Title: SAOUHSC_01999 NADH-dependent peroxiredoxin, Staphylococcus aureus [Q2G280]

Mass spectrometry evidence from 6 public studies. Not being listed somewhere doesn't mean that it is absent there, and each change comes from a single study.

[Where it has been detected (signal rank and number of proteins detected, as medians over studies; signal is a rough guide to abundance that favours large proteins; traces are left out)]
cultured cells: no. 390 of 1500 (6 studies, 320 to 440)

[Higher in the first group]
Staphylococcus aureus NCTC 8325 cultures in exponential growth phase; 3.13 µM I16 vs DMSO, exponential phase: 1.6× (n=3)
Staphylococcus aureus NCTC 8325 cultures in stationary growth phase; 3.13 µM I16 vs DMSO, stationary phase: 1.8× (n=3)

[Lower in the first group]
ciprofloxacin-resistant Staphylococcus aureus (strain NCTC 8325 background) vs ciprofloxacin-sensitive Staphylococcus aureus (strain NCTC 8325 background); ciprofloxacin-resistant vs ciprofloxacin-sensitive strain, both in TSB medium: 1.6× (n=3)

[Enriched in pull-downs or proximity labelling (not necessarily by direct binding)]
activity-based probe pull-downs from Staphylococcus aureus cells; ABP4 probe (5 uM) vs DMSO: quantified only in ABP4 5uM (n=3)